**Arginine N-succinyltransferase subunit beta (aruG) in Pseudomonas aeruginosa**

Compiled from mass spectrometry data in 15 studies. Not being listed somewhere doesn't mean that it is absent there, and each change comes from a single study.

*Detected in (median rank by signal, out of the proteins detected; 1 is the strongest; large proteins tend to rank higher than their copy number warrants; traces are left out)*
  cultured cells (Pseudomonas aeruginosa with Pseudomonas phage WCHPA-P1) | #450 of 3400 (1 study)
  pellicle biofilm | #460 of 1800 (1 study)
  cultured cells | #640 of 2800 (12 studies, middle half 480 to 840)
  cultured cells (Pseudomonas aeruginosa with Pseudomonas phage phiKZ) | #810 of 3000 (2 studies, 640 to 980)
  intracellular in epithelial cells (Pseudomonas aeruginosa with Homo sapiens) | #1500 of 4200 (1 study)

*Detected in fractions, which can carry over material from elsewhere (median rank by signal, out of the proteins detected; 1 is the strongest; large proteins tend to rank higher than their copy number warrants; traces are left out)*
  cultured cells, membranes | #910 of 3600 (1 study)

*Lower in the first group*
  carbenicillin (4 h) vs untreated 4 h control — Pseudomonas aeruginosa clinical isolate LESB58 grown in cation-adjusted Mueller-Hinton broth — 1.7× (n=4)
  nutrient-replete growth vs 48 h nitrogen starvation — Pseudomonas aeruginosa UCBPP-PA14 cells in MOPS minimal medium — 2.7× (n=4)